**Staphylococcus aureus SAUSA300_2590 – Flavin reductase like domain-containing protein**

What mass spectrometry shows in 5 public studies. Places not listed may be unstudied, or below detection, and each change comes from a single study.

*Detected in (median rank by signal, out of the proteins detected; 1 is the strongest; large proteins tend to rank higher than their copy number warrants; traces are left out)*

  cultured cells | rank 880 of 1400 (1 study)

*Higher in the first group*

  cells of Staphylococcus aureus USA300 LAC grown in TSB | 6 h vs 3 h of growth | 5.1x (n=4)
  cells of Staphylococcus aureus USA300 LAC grown in TSB | 16 h vs 3 h of growth | 7.7x (n=4)
  Staphylococcus aureus JE2 (MRSA) cultures grown on agar | growth in milk vs growth on BHI | quantified only in Milk (n=5)
  Staphylococcus aureus JE2 (MRSA) cultures grown on agar | growth in milk vs growth on bovine serum | quantified only in Milk (n=5)

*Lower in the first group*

  Staphylococcus aureus USA300 LAC wild-type cells grown in TSB | 500 µM 2,2-dipyridyl (6 h) vs untreated | 3.5x (n=3)
  Staphylococcus aureus USA300 Lac (JE2) cells | 6 µM L15 (5 h) vs DMSO | 3x (n=4)